# ANG1 (Angiogenin-1), Bos taurus [P10152]

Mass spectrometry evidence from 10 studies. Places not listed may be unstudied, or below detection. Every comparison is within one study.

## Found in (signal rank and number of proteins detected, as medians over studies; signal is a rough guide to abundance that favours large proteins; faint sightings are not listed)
  Brie cheese (microbial community with Bos taurus)  rank 30 of 1400 (1 study)
  yogurt (microbial community with Bos taurus)  rank 22 of 580 (1 study)
  kefir (microbial community with Bos taurus)  rank 23 of 390 (1 study)
  sour cream (microbial community with Bos taurus)  rank 25 of 400 (1 study)
  cottage cheese (microbial community with Bos taurus)  rank 35 of 700 (1 study)
  milk  rank 28 of 400 (3 studies, 26 to 47)
  milk (Bos mutus with Bos taurus)  rank 32 of 410 (1 study)
  milk somatic cells  rank 200 of 1500 (1 study)
  sperm  rank 320 of 1600 (2 studies, 230 to 420)
  submandibular gland  rank 1500 of 3100 (1 study)
  kidney  rank 3300 of 5200 (1 study)

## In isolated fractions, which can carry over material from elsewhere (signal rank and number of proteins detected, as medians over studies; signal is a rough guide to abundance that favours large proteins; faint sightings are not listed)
  milk, extracellular vesicles  rank 36 of 490 (1 study)
  seminal plasma, extracellular vesicles  rank 130 of 1800 (1 study)
  articular cartilage, culture medium  rank 140 of 470 (1 study)

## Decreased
  TNFα/IL-6/sIL-6R cytokines vs untreated — culture medium of knee articular cartilage explants from 1-2-week-old calves — 1.7x (n=3)